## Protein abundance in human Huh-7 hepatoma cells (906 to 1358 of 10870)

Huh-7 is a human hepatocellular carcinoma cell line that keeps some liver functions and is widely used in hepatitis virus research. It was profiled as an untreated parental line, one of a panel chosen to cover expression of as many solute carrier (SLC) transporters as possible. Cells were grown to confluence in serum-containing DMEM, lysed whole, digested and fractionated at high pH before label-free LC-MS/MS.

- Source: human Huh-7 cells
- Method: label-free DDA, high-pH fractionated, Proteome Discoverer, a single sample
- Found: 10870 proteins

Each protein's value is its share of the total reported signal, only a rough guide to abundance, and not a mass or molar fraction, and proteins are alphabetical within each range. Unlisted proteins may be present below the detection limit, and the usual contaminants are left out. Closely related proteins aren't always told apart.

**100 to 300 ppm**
gene name,protein name
ABCB1,ATP-dependent translocase ABCB1
ABCD3,ATP-binding cassette sub-family D member 3
ABCF2,ATP-binding cassette sub-family F member 2
ACAD9,"Complex I assembly factor ACAD9, mitochondrial"
ACO1,Cytoplasmic aconitate hydratase
ACP1,Low molecular weight phosphotyrosine protein phosphatase
ACSS2,"Acetyl-coenzyme A synthetase, cytoplasmic"
ACTL6A,Actin-like protein 6A
ACTR1A,Alpha-centractin
ACY1,Aminoacylase-1
ADAM10,Disintegrin and metalloproteinase domain-containing protein 10
ADAM9,Disintegrin and metalloproteinase domain-containing protein 9
ADD3,Gamma-adducin
ADNP,Activity-dependent neuroprotector homeobox protein
AGFG1,Arf-GAP domain and FG repeat-containing protein 1
AGL,Glycogen debranching enzyme
AGMAT,"Guanidino acid hydrolase, mitochondrial"
AIMP2,Aminoacyl tRNA synthase complex-interacting multifunctional protein 2
AK2,"Adenylate kinase 2, mitochondrial"
AK3,"GTP:AMP phosphotransferase AK3, mitochondrial"
AKAP12,A-kinase anchor protein 12
AKAP13,A-kinase anchor protein 13
AKAP9,A-kinase anchor protein 9
AKR1B1,Aldo-keto reductase family 1 member B1
AKR7A2,Aflatoxin B1 aldehyde reductase member 2
ALDH1B1,"Aldehyde dehydrogenase X, mitochondrial"
ALDH4A1,"Delta-1-pyrroline-5-carboxylate dehydrogenase, mitochondrial"
ALDH6A1,"Methylmalonate-semialdehyde/malonate-semialdehyde dehydrogenase [acylating], mitochondrial"
AMPD2,AMP deaminase 2
ANLN,Anillin
ANPEP,Aminopeptidase N
ANXA11,Annexin A11
AP1M1,AP-1 complex subunit mu-1
AP1S2,AP-1 complex subunit sigma-2
AP3B1,AP-3 complex subunit beta-1
AP3D1,AP-3 complex subunit delta-1
APEH,Acylamino-acid-releasing enzyme
APP,Amyloid-beta precursor protein
APRT,Adenine phosphoribosyltransferase
ARHGAP18,Rho GTPase-activating protein 18
ARHGAP35,Rho GTPase-activating protein 35
ARHGEF1,Rho guanine nucleotide exchange factor 1
ARHGEF2,Rho guanine nucleotide exchange factor 2
ARL6IP1,ADP-ribosylation factor-like protein 6-interacting protein 1
ARMC6,Armadillo repeat-containing protein 6
ARMT1,Damage-control phosphatase ARMT1
ARPC1B,Actin-related protein 2/3 complex subunit 1B
ARPC3,Actin-related protein 2/3 complex subunit 3
ARPC4,Actin-related protein 2/3 complex subunit 4
ASCC3,Activating signal cointegrator 1 complex subunit 3
ASPH,Aspartyl/asparaginyl beta-hydroxylase
ATP5MG,"ATP synthase F(0) complex subunit g, mitochondrial"
ATP5PB,"ATP synthase peripheral stalk subunit b, mitochondrial"
ATP5PD,"ATP synthase peripheral stalk subunit d, mitochondrial"
ATP6V1B2,"V-type proton ATPase subunit B, brain isoform"
ATP6V1C1,V-type proton ATPase subunit C 1
BAG6,Large proline-rich protein BAG6
BAIAP2L1,BAR/IMD domain-containing adapter protein 2-like 1
BAZ1B,Tyrosine-protein kinase BAZ1B
BIN1,Myc box-dependent-interacting protein 1
BMS1,Ribosome biogenesis protein BMS1 homolog
BOP1,Ribosome biogenesis protein BOP1
BRIX1,Ribosome biogenesis protein BRX1 homolog
BZW1,eIF5-mimic protein 2
CAMK2D,Calcium/calmodulin-dependent protein kinase type II subunit delta
CAPN1,Calpain-1 catalytic subunit
CAPZA2,F-actin-capping protein subunit alpha-2
CARS1,"Cysteine--tRNA ligase, cytoplasmic"
CAST,Calpastatin
CBL,E3 ubiquitin-protein ligase CBL
CBX3,Chromobox protein homolog 3
CBX5,Chromobox protein homolog 5
CCAR1,Cell division cycle and apoptosis regulator protein 1
CD2AP,CD2-associated protein
CDC42,Cell division control protein 42 homolog
CHERP,Calcium homeostasis endoplasmic reticulum protein
CHMP4B,Charged multivesicular body protein 4b
CHTOP,Chromatin target of PRMT1 protein
CLASP1,CLIP-associating protein 1
CLASP2,CLIP-associating protein 2
CLDN6,Claudin-6
CLIC4,Chloride intracellular channel protein 4
CLINT1,Clathrin interactor 1
CLIP1,CAP-Gly domain-containing linker protein 1
CLPTM1,Putative lipid scramblase CLPTM1
CLPX,"ATP-dependent clpX-like chaperone, mitochondrial"
CLU,Clusterin
CNP,"2',3'-cyclic-nucleotide 3'-phosphodiesterase"
CNPY2,Protein canopy homolog 2
COLGALT1,Procollagen galactosyltransferase 1
COPE,Coatomer subunit epsilon
COPS2,COP9 signalosome complex subunit 2
COPS4,COP9 signalosome complex subunit 4
COPZ1,Coatomer subunit zeta-1
COX5A,"Cytochrome c oxidase subunit 5A, mitochondrial"
CPOX,"Oxygen-dependent coproporphyrinogen-III oxidase, mitochondrial"
CPSF1,Cleavage and polyadenylation specificity factor subunit 1
CPSF2,Cleavage and polyadenylation specificity factor subunit 2
CPSF7,Cleavage and polyadenylation specificity factor subunit 7
CPT2,"Carnitine O-palmitoyltransferase 2, mitochondrial"
CRKL,Crk-like protein
CSNK2B,Casein kinase II subunit beta
CUL1,Cullin-1
CUL3,Cullin-3
CXADR,Coxsackievirus and adenovirus receptor
CYB5A,Cytochrome b5
CYB5B,Cytochrome b5 type B
DARS2,"Aspartate--tRNA ligase, mitochondrial"
DDT,D-dopachrome decarboxylase
DDX24,ATP-dependent RNA helicase DDX24
DDX31,ATP-dependent DNA helicase DDX31
DDX39A,ATP-dependent RNA helicase DDX39A
DDX41,Probable ATP-dependent RNA helicase DDX41
DDX6,Probable ATP-dependent RNA helicase DDX6
DECR1,"2,4-dienoyl-CoA reductase [(3E)-enoyl-CoA-producing], mitochondrial"
DIP2B,Disco-interacting protein 2 homolog B
DIS3,Exosome complex exonuclease RRP44
DKC1,H/ACA ribonucleoprotein complex subunit DKC1
DNAJA2,DnaJ homolog subfamily A member 2
DNAJB1,DnaJ homolog subfamily B member 1
DNAJB11,DnaJ homolog subfamily B member 11
DNAJC13,DnaJ homolog subfamily C member 13
DNAJC3,DnaJ homolog subfamily C member 3
DNM2,Dynamin-2
DPM1,Dolichol-phosphate mannosyltransferase subunit 1
DPP4,Dipeptidyl peptidase 4
DPYSL3,Dihydropyrimidinase-related protein 3
DTYMK,Thymidylate kinase
DUSP3,Dual specificity protein phosphatase 3
DYNC1I2,Cytoplasmic dynein 1 intermediate chain 2
EBP,"3-beta-hydroxysteroid-Delta(8),Delta(7)-isomerase"
ECE1,Endothelin-converting enzyme 1
EIF3H,Eukaryotic translation initiation factor 3 subunit H
EIF3J,Eukaryotic translation initiation factor 3 subunit J
EIF4E,Eukaryotic translation initiation factor 4E
EIF4H,Eukaryotic translation initiation factor 4H
ELAC2,Zinc phosphodiesterase ELAC protein 2
ELOC,Elongin-C
EPS8,Epidermal growth factor receptor kinase substrate 8
ERGIC1,Endoplasmic reticulum-Golgi intermediate compartment protein 1
ERLIN2,Erlin-2
ESD,S-formylglutathione hydrolase
FAF2,FAS-associated factor 2
FAM114A1,Protein NOXP20
FAM120A,Constitutive coactivator of PPAR-gamma-like protein 1
FARSA,Phenylalanine--tRNA ligase alpha subunit
FKBP10,Peptidyl-prolyl cis-trans isomerase FKBP10
FKBP11,Peptidyl-prolyl cis-trans isomerase FKBP11
FKBP1A,Peptidyl-prolyl cis-trans isomerase FKBP1A
FKBP3,Peptidyl-prolyl cis-trans isomerase FKBP3
FLII,Protein flightless-1 homolog
FLOT2,Flotillin-2
FNDC3B,Fibronectin type III domain-containing protein 3B
FXR1,RNA-binding protein FXR1
GAK,Cyclin-G-associated kinase
GALK1,Galactokinase
GAPVD1,GTPase-activating protein and VPS9 domain-containing protein 1
GATAD2A,Transcriptional repressor p66-alpha
GDI1,Rab GDP dissociation inhibitor alpha
GET3,ATPase GET3
GJA1,Gap junction alpha-1 protein
GLRX3,Glutaredoxin-3
GLUL,Glutamine synthetase
GMPPB,Mannose-1-phosphate guanylyltransferase catalytic subunit beta
GNAS,Guanine nucleotide-binding protein G(s) subunit alpha isoforms XLas
GNB1,Guanine nucleotide-binding protein G(I)/G(S)/G(T) subunit beta-1
GNG5,Guanine nucleotide-binding protein G(I)/G(S)/G(O) subunit gamma-5
GOLGA2,Golgin subfamily A member 2
GORASP2,Golgi reassembly-stacking protein 2
GPD2,"Glycerol-3-phosphate dehydrogenase, mitochondrial"
GPKOW,G-patch domain and KOW motifs-containing protein
GRIPAP1,GRIP1-associated protein 1
GRPEL1,"GrpE protein homolog 1, mitochondrial"
GSPT1,Eukaryotic peptide chain release factor GTP-binding subunit ERF3A
GSS,Glutathione synthetase
GSTK1,Glutathione S-transferase kappa 1
GSTM3,Glutathione S-transferase Mu 3
GTF3C1,General transcription factor 3C polypeptide 1
GTPBP4,GTP-binding protein 4
GYG1,Glycogenin-1
HAT1,Histone acetyltransferase type B catalytic subunit
HBS1L,HBS1-like protein
HGD,"Homogentisate 1,2-dioxygenase"
HK2,Hexokinase-2
HM13,Signal peptide peptidase
HMGB3,High mobility group protein B3
HNRNPH3,Heterogeneous nuclear ribonucleoprotein H3
HSD17B12,Very-long-chain 3-oxoacyl-CoA reductase
HSPA2,Heat shock-related 70 kDa protein 2
HSPA4L,Heat shock 70 kDa protein 4L
HSPBP1,Hsp70-binding protein 1
IDH3B,"Isocitrate dehydrogenase [NAD] subunit beta, mitochondrial"
IDI1,Isopentenyl-diphosphate Delta-isomerase 1
IGF2BP2,Insulin-like growth factor 2 mRNA-binding protein 2
IMPA1,Inositol monophosphatase 1
INPP5J,"Phosphatidylinositol 4,5-bisphosphate 5-phosphatase A"
IST1,IST1 homolog
ITGA1,Integrin alpha-1
ITGA6,Integrin alpha-6
ITM2B,Integral membrane protein 2B
ITPA,Inosine triphosphate pyrophosphatase
JAG1,Protein jagged-1
JUP,Junction plakoglobin
KIF13B,Kinesin-like protein KIF13B
KIF21A,Kinesin-like protein KIF21A
KIF4A,Chromosome-associated kinesin KIF4A
LAMC1,Laminin subunit gamma-1
LAMP1,Lysosome-associated membrane glycoprotein 1
LBR,Delta(14)-sterol reductase LBR
LCP1,Plastin-2
LDLR,Low-density lipoprotein receptor
LGALS3,Galectin-3
LIG3,DNA ligase 3
LRRC47,Leucine-rich repeat-containing protein 47
LSM4,U6 snRNA-associated Sm-like protein LSm4
LUC7L2,Putative RNA-binding protein Luc7-like 2
LYAR,Cell growth-regulating nucleolar protein
LYPLA2,Acyl-protein thioesterase 2
MAOB,Amine oxidase [flavin-containing] B
ME1,NADP-dependent malic enzyme
ME2,"NAD-dependent malic enzyme, mitochondrial"
METAP2,Methionine aminopeptidase 2
MIA3,Transport and Golgi organization protein 1 homolog
MIF,Macrophage migration inhibitory factor
MOGS,Mannosyl-oligosaccharide glucosidase
MORC2,ATPase MORC2
MRPS22,Small ribosomal subunit protein mS22
MRPS9,Small ribosomal subunit protein uS9m
MRTO4,mRNA turnover protein 4 homolog
MSH6,DNA mismatch repair protein Msh6
MT-CO2,Cytochrome c oxidase subunit 2
MTOR,Serine/threonine-protein kinase mTOR
MVK,Mevalonate kinase
MYG1,MYG1 exonuclease
MYH14,Myosin-14
MYOF,Myoferlin
NAA50,N-alpha-acetyltransferase 50
NADK2,"NAD kinase 2, mitochondrial"
NAGK,N-acetyl-D-glucosamine kinase
NANS,N-acetylneuraminate-9-phosphate synthase
NAP1L4,Nucleosome assembly protein 1-like 4
NAT10,RNA cytidine acetyltransferase
NCAPD2,Condensin complex subunit 1
NCAPG,Condensin complex subunit 3
NCEH1,Neutral cholesterol ester hydrolase 1
NCKAP1,Nck-associated protein 1
NCLN,BOS complex subunit NCLN
NDUFA11,NADH dehydrogenase [ubiquinone] 1 alpha subcomplex subunit 11
NDUFS2,"NADH dehydrogenase [ubiquinone] iron-sulfur protein 2, mitochondrial"
NDUFS3,"NADH dehydrogenase [ubiquinone] iron-sulfur protein 3, mitochondrial"
NNT,"NAD(P) transhydrogenase, mitochondrial"
NOLC1,Nucleolar and coiled-body phosphoprotein 1
NPTN,Neuroplastin
NRDC,Nardilysin
NSDHL,"Sterol-4-alpha-carboxylate 3-dehydrogenase, decarboxylating"
NT5DC1,5'-nucleotidase domain-containing protein 1
NUCB1,Nucleobindin-1
NUFIP2,FMR1-interacting protein NUFIP2
NUP107,Nuclear pore complex protein Nup107
NUP133,Nuclear pore complex protein Nup133
NUP155,Nuclear pore complex protein Nup155
NUP210,Nuclear pore membrane glycoprotein 210
NUP50,Nuclear pore complex protein Nup50
OGT,UDP-N-acetylglucosamine--peptide N-acetylglucosaminyltransferase 110 kDa subunit
OTUB1,Ubiquitin thioesterase OTUB1
OXSR1,Serine/threonine-protein kinase OSR1
P4HA1,Prolyl 4-hydroxylase subunit alpha-1
P4HA2,Prolyl 4-hydroxylase subunit alpha-2
PABPN1,Polyadenylate-binding protein 2
PALM2AKAP2,PALM2-AKAP2 fusion protein
PATL1,Protein PAT1 homolog 1
PBRM1,Protein polybromo-1
PBXIP1,Pre-B-cell leukemia transcription factor-interacting protein 1
PCK2,"Phosphoenolpyruvate carboxykinase [GTP], mitochondrial"
PCM1,Pericentriolar material 1 protein
PCYOX1,Prenylcysteine oxidase 1
PCYT2,Ethanolamine-phosphate cytidylyltransferase
PDIA5,Protein disulfide-isomerase A5
PDS5A,Sister chromatid cohesion protein PDS5 homolog A
PDS5B,Sister chromatid cohesion protein PDS5 homolog B
PES1,Pescadillo homolog
PGLS,6-phosphogluconolactonase
PGM2,Phosphopentomutase
PGP,Glycerol-3-phosphate phosphatase
PI4K2B,Phosphatidylinositol 4-kinase type 2-beta
PITRM1,"Presequence protease, mitochondrial"
PKP2,Plakophilin-2
PLAA,Phospholipase A-2-activating protein
PLCB3,"1-phosphatidylinositol 4,5-bisphosphate phosphodiesterase beta-3"
PLCG1,"1-phosphatidylinositol 4,5-bisphosphate phosphodiesterase gamma-1"
PLOD2,"Procollagen-lysine,2-oxoglutarate 5-dioxygenase 2"
PLPBP,Pyridoxal phosphate homeostasis protein
PLRG1,Pleiotropic regulator 1
PLXNB2,Plexin-B2
PMPCA,Mitochondrial-processing peptidase subunit alpha
PNN,Pinin
POFUT1,GDP-fucose protein O-fucosyltransferase 1
POLR1A,DNA-directed RNA polymerase I subunit RPA1
PPID,Peptidyl-prolyl cis-trans isomerase D
PPP2R2A,Serine/threonine-protein phosphatase 2A 55 kDa regulatory subunit B alpha isoform
PPP2R5E,Serine/threonine-protein phosphatase 2A 56 kDa regulatory subunit epsilon isoform
PRKAR2A,cAMP-dependent protein kinase type II-alpha regulatory subunit
PRKRA,Interferon-inducible double-stranded RNA-dependent protein kinase activator A
PRPF3,U4/U6 small nuclear ribonucleoprotein Prp3
PRPF4,U4/U6 small nuclear ribonucleoprotein Prp4
PRPF40A,Pre-mRNA-processing factor 40 homolog A
PRRC2A,Protein PRRC2A
PSMB2,Proteasome subunit beta type-2
PSMB3,Proteasome subunit beta type-3
PSMB4,Proteasome subunit beta type-4
PSMB6,Proteasome subunit beta type-6
PSMB7,Proteasome subunit beta type-7
PSMD14,26S proteasome non-ATPase regulatory subunit 14
PSMD5,26S proteasome non-ATPase regulatory subunit 5
PSMD7,26S proteasome non-ATPase regulatory subunit 7
PSMD8,26S proteasome non-ATPase regulatory subunit 8
PTPA,Serine/threonine-protein phosphatase 2A activator
PTPN23,Tyrosine-protein phosphatase non-receptor type 23
PTPRF,Receptor-type tyrosine-protein phosphatase F
PUS7,Pseudouridylate synthase 7 homolog
PVR,Poliovirus receptor
PYCR1,"Pyrroline-5-carboxylate reductase 1, mitochondrial"
QKI,KH domain-containing RNA-binding protein QKI
RAB2A,Ras-related protein Rab-2A
RAB3GAP1,Rab3 GTPase-activating protein catalytic subunit
RAB3GAP2,Rab3 GTPase-activating protein non-catalytic subunit
RAD50,DNA repair protein RAD50
RAP1B,Ras-related protein Rap-1b
RBM10,RNA-binding protein 10
RBM12,RNA-binding protein 12
RBM25,RNA-binding protein 25
RBM28,RNA-binding protein 28
RCN1,Reticulocalbin-1
RDX,Radixin
REEP5,Receptor expression-enhancing protein 5
REPS1,RalBP1-associated Eps domain-containing protein 1
RHOA,Transforming protein RhoA
RIF1,Telomere-associated protein RIF1
RNMT,mRNA cap guanine-N(7) methyltransferase
RNPEP,Aminopeptidase B
RNPS1,RNA-binding protein with serine-rich domain 1
ROCK2,Rho-associated protein kinase 2
RPA1,Replication protein A 70 kDa DNA-binding subunit
RPAP3,RNA polymerase II-associated protein 3
RPLP1,Large ribosomal subunit protein P1
RPS27L,Ribosomal protein eS27-like
RRM1,Ribonucleoside-diphosphate reductase large subunit
RRM2,Ribonucleoside-diphosphate reductase subunit M2
RRP1B,Ribosomal RNA processing protein 1 homolog B
RTRAF,"RNA transcription, translation and transport factor protein"
S100A11,Protein S100-A11
SAFB2,Scaffold attachment factor B2
SARDH,"Sarcosine dehydrogenase, mitochondrial"
SARS1,"Serine--tRNA ligase, cytoplasmic"
SARS2,"Serine--tRNA ligase, mitochondrial"
SART1,U4/U6.U5 tri-snRNP-associated protein 1
SCP2,Sterol carrier protein 2
SCRN1,Secernin-1
SCYL2,SCY1-like protein 2
SDHB,"Succinate dehydrogenase [ubiquinone] iron-sulfur subunit, mitochondrial"
SEC13,Protein SEC13 homolog
SEC23IP,SEC23-interacting protein
SEC24A,Protein transport protein Sec24A
SEC24C,Protein transport protein Sec24C
SEC63,Translocation protein SEC63 homolog
SEPTIN11,Septin-11
SF1,Splicing factor 1
SF3A2,Splicing factor 3A subunit 2
SFXN1,Sideroflexin-1
SGTA,Small glutamine-rich tetratricopeptide repeat-containing protein alpha
SH3GL1,Endophilin-A2
SHTN1,Shootin-1
SLC12A2,Solute carrier family 12 member 2
SLC25A24,Mitochondrial adenyl nucleotide antiporter SLC25A24
SLIRP,"SRA stem-loop-interacting RNA-binding protein, mitochondrial"
SMARCA4,SWI/SNF-related matrix-associated actin-dependent regulator of chromatin subfamily A member 4
SMARCA5,SWI/SNF-related matrix-associated actin-dependent regulator of chromatin subfamily A member 5
SMARCC1,SWI/SNF complex subunit SMARCC1
SMARCE1,SWI/SNF-related matrix-associated actin-dependent regulator of chromatin subfamily E member 1
SNRNP40,U5 small nuclear ribonucleoprotein 40 kDa protein
SNTB1,Beta-1-syntrophin
SNU13,NHP2-like protein 1
SNX2,Sorting nexin-2
SNX3,Sorting nexin-3
SNX5,Sorting nexin-5
SOD1,Superoxide dismutase [Cu-Zn]
SORD,Sorbitol dehydrogenase
SPAG9,C-Jun-amino-terminal kinase-interacting protein 4
SPCS2,Signal peptidase complex subunit 2
SPTBN2,"Spectrin beta chain, non-erythrocytic 2"
SRP54,Signal recognition particle subunit SRP54
SRP68,Signal recognition particle subunit SRP68
SRP72,Signal recognition particle subunit SRP72
SRPRA,Signal recognition particle receptor subunit alpha
SRSF5,Serine/arginine-rich splicing factor 5
SRSF6,Serine/arginine-rich splicing factor 6
SRSF9,Serine/arginine-rich splicing factor 9
SSR4,Translocon-associated protein subunit delta
STT3B,Dolichyl-diphosphooligosaccharide--protein glycosyltransferase subunit STT3B
SUCLG2,"Succinate--CoA ligase [GDP-forming] subunit beta, mitochondrial"
SYAP1,Synapse-associated protein 1
SYMPK,Symplekin
TARDBP,TAR DNA-binding protein 43
TBC1D4,TBC1 domain family member 4
TBCA,Tubulin-specific chaperone A
TBCE,Tubulin-specific chaperone E
TCEA1,Transcription elongation factor A protein 1
TGM2,Protein-glutamine gamma-glutamyltransferase 2
THOP1,Thimet oligopeptidase
TLN2,Talin-2
TM9SF2,Transmembrane 9 superfamily member 2
TM9SF4,Transmembrane 9 superfamily member 4
TMED10,Transmembrane emp24 domain-containing protein 10
TMED9,Transmembrane emp24 domain-containing protein 9
TMEM43,Transmembrane protein 43
TNKS1BP1,182 kDa tankyrase-1-binding protein
TNPO1,Transportin-1
TOMM34,Mitochondrial import receptor subunit TOM34
TOMM40,Mitochondrial import receptor subunit TOM40 homolog
TP53BP1,TP53-binding protein 1
TPX2,Targeting protein for Xklp2
TRIP6,Thyroid receptor-interacting protein 6
TRMT10C,tRNA methyltransferase 10 homolog C
TSR1,Pre-rRNA-processing protein TSR1 homolog
TTC1,Tetratricopeptide repeat protein 1
TWF1,Twinfilin-1
TXLNA,Alpha-taxilin
TXNL1,Thioredoxin-like protein 1
U2AF1,Splicing factor U2AF 35 kDa subunit
U2SURP,U2 snRNP-associated SURP motif-containing protein
UBAP2L,Ubiquitin-associated protein 2-like
UBE2O,(E3-independent) E2 ubiquitin-conjugating enzyme
UBE2V1,Ubiquitin-conjugating enzyme E2 variant 1
UBE4B,Ubiquitin conjugation factor E4 B
UBQLN1,Ubiquilin-1
UBR5,E3 ubiquitin-protein ligase UBR5
UBTF,Nucleolar transcription factor 1
UROD,Uroporphyrinogen decarboxylase
USP10,Ubiquitin carboxyl-terminal hydrolase 10
UTP20,Small subunit processome component 20 homolog
VAPB,Vesicle-associated membrane protein-associated protein B/C
VASP,Vasodilator-stimulated phosphoprotein
VDAC3,Non-selective voltage-gated ion channel VDAC3
VPS26A,Vacuolar protein sorting-associated protein 26A
VSNL1,Visinin-like protein 1
VTA1,Vacuolar protein sorting-associated protein VTA1 homolog
WBP11,WW domain-binding protein 11
WFS1,Wolframin
XPO7,Exportin-7
YLPM1,YLP motif-containing protein 1
ZFR,Zinc finger RNA-binding protein
ZNF326,DBIRD complex subunit ZNF326
ZNF638,Zinc finger protein 638